Rattus norvegicus Nfs1 – Cysteine desulfurase

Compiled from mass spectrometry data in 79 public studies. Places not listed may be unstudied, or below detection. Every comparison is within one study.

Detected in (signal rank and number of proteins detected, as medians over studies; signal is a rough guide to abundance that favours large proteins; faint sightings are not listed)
- kidney tubules	#470 of 5900 (1 study)
- glomerulus	#670 of 6200 (1 study)
- right ventricle	#570 of 3200 (2 studies, 270 to 870)
- left ventricle	#890 of 5400 (1 study)
- atrial cardiomyocytes	#810 of 4400 (1 study)
- heart	#800 of 4200 (9 studies, middle half 720 to 870)
- right atrium	#990 of 5700 (1 study)
- INS-1 832/13 cells	#750 of 3200 (1 study)
- kidney	#870 of 4000 (6 studies, 740 to 1000)
- spermatocytes	#920 of 4300 (1 study)
- left atrium	#1100 of 5600 (1 study)
- INS-1 cells	#1000 of 5000 (1 study)
- heart left ventricle	#990 of 3300 (4 studies, 690 to 1100)
- liver	#1000 of 3300 (12 studies, middle half 880 to 1200)
- neurointermediate lobe of pituitary	#1500 of 7400 (2 studies, 1300 to 1700)
- spinal cord	#1300 of 5500 (4 studies, 1000 to 2100)
- spermatids	#1200 of 4200 (1 study)
- INS-1E cells	#1400 of 6300 (2 studies, 1100 to 1700)
- spinal dorsal horn	#750 of 1700 (1 study)
- heart ventricle	#880 of 2100 (1 study)
- thymus	#1200 of 3800 (1 study)
- cultured neuronal cells	#1700 of 6300 (1 study)
- lateral septum	#1300 of 3800 (1 study)
- cerebellar white matter	#1700 of 4900 (1 study)
- NR8383 cells	#1500 of 3600 (2 studies, 710 to 2300)
- bone marrow mesenchymal stromal cells	#2200 of 7300 (1 study)
- hippocampus	#1800 of 4600 (8 studies, middle half 1600 to 2000)
- medial amygdala	#1900 of 4500 (1 study)
- Sertoli cells	#1900 of 4400 (1 study)
- cardiomyocytes	#1900 of 4000 (3 studies, 620 to 2800)
- visual cortex	#1300 of 1900 (1 study)
- primary hepatocytes	#1400 of 2200 (1 study)
- spleen	#1600 of 2600 (1 study)
- nucleus accumbens	#2400 of 5900 (2 studies, 2300 to 2400)
- testis	#1700 of 3000 (4 studies, 1400 to 2100)
- cerebellum molecular layer	#2200 of 5100 (1 study)
- PC12 cells	#1900 of 3600 (1 study)
- submandibular gland	#2200 of 4700 (1 study)
- frontal cortex	#2500 of 5800 (2 studies, 2400 to 2600)
- trigeminal ganglion	#2300 of 4800 (1 study)
- lung	#3000 of 7600 (2 studies, 2700 to 3200)
- prostate	#2100 of 3900 (1 study)
- skeletal muscle	#1800 of 2600 (2 studies, 1100 to 2400)
- brain	#2000 of 3300 (7 studies, 1400 to 2500)
- neocortex	#2000 of 3300 (1 study)
- medial prefrontal cortex	#2400 of 4500 (1 study)
- cortical neurons	#2400 of 4700 (1 study)
- oligodendrocyte precursor cells	#2200 of 3400 (1 study)
- heart primordium	#3400 of 7200 (1 study)
- primitive heart tube	#3500 of 7100 (1 study)

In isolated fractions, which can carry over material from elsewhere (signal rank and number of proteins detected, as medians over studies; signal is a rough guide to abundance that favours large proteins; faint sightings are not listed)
- kidney, mitochondria	#210 of 810 (1 study)
- INS-1E cells, membranes	#740 of 9300 (1 study)
- INS-1E cells, nucleus	#2600 of 9300 (1 study)

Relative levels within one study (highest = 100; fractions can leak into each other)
- kidney 100, heart 81, liver 60, skeletal muscle 35, down to lung 13
- kidney 100, testis 35, skeletal muscle 19, lung 14
- fractions of INS-1E cells: membranes 100, whole 37, nucleus 22, cytoplasm 2

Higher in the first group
- membrane-enriched fraction of rat L6 myoblast cell line differentiated into myotubes | 3 days of differentiation vs undifferentiated myoblasts | 1.6-fold (n=3)
- membrane-enriched fraction of rat L6 myoblast cell line differentiated into myotubes | 7-day myotubes vs undifferentiated myoblasts | 2.2-fold (n=3)

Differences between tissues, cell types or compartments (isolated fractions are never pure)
- Rattus norvegicus INS-1E cells | cytoplasm vs total lysate | 35-fold lower (n=3)
- Rattus norvegicus INS-1E cells | membrane fraction vs total lysate | 2.2-fold higher (n=3)
- Rattus norvegicus INS-1E cells | nucleus vs total lysate | 1.8-fold lower (n=3)
- Rattus norvegicus | kidney vs lung | 8.4-fold higher (n=8, technical repeats)
- Rattus norvegicus | kidney vs liver | 1.6-fold higher (n=3)
- Rattus norvegicus | tubules vs glomeruli, after ex vivo perifusion | 2.1-fold higher (n=3)
- heart tissue of rats | left atrium vs left ventricle | 1.5-fold lower (n=3)
- Rattus norvegicus | lung vs kidney | 7.5-fold lower (n=4)
- Rattus norvegicus | leg muscle vs kidney | 4.9-fold lower (n=4)
- Rattus norvegicus | testis vs kidney | 2.7-fold lower (n=4)